**Urinary metabolites of germ-free wild-type mice (Mus musculus)**

Urine was collected from germ-free mice that carry the normal gene for medium-chain acyl-CoA dehydrogenase (MCAD) and served as controls in a study of MCAD-deficient mice. MCAD is the mitochondrial enzyme that starts β-oxidation of medium-chain fatty acyl-CoAs. Because no microbes are present, this urine shows what the host makes on its own from diet and endogenous metabolism. It was profiled by untargeted reversed-phase LC-QTOF mass spectrometry with suspect-screening annotation.

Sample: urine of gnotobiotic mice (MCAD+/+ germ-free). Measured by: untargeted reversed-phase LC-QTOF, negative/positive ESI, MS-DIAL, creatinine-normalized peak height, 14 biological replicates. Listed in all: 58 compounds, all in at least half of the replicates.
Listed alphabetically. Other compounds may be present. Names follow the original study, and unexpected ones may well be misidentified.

1-Methyladenosine; 2-Methylhippuric acid; 2-Oxoisovaleric acid; 3-(4-Hydroxyphenyl)pyruvic acid: seen in 12 of 14; 3-Methylhistamine: seen in 8 of 14; 3-Ureidopropionic acid; 4-Guanidinobutanoic acid; 4-Methyl-2-oxovaleric acid; Adenosine; Allantoin; Arabitol; Asparagine; Azelaic acid; Butyrylglycine; Butyrylglycine or Isobutyrylglycine; CAR 2:0; Carnitine: seen in 13 of 14; cis-Aconitic acid: seen in 13 of 14; Creatine; Dihydrouracil: seen in 9 of 14; Erucic acid: seen in 8 of 14.
Fumaric acid: seen in 11 of 14; Galactonic acid; Galacturonic acid; Glucose; Glutamine: seen in 11 of 14; Guanidoacetic acid; Hexanoylglycine; Homovanillic acid; Indole-3-carboxaldehyde: seen in 11 of 14; Isethionic acid; Isocaproylglycine: seen in 9 of 14; Isoleucine: seen in 9 of 14; Isovalerylglycine; Itaconic acid: seen in 7 of 14; Kynurenic acid; Leucine: seen in 10 of 14; Methionine: seen in 11 of 14; N-(2-Furoyl)glycine: seen in 12 of 14; N-Acetylglutamic acid: seen in 8 of 14; N-Acetyllysine: seen in 10 of 14; N-Acetylserine: seen in 7 of 14.
Nicotinamide; Pantothenic acid; Phenylacetylglycine; Phenylalanine: seen in 11 of 14; Phenylpyruvic acid; Pipecolic acid; Pseudouridine; Pyroglutamic acid: seen in 10 of 14; Sorbitol: seen in 9 of 14; Taurine; Threonine: seen in 12 of 14; Tiglylglycine: seen in 11 of 14; Trigonelline; Trimethyllysine; Tyrosine: seen in 11 of 14; Valine.

Several short-chain and branched-chain acylglycines such as butyrylglycine, isovalerylglycine and tiglylglycine are present even without microbes, so the host makes these itself.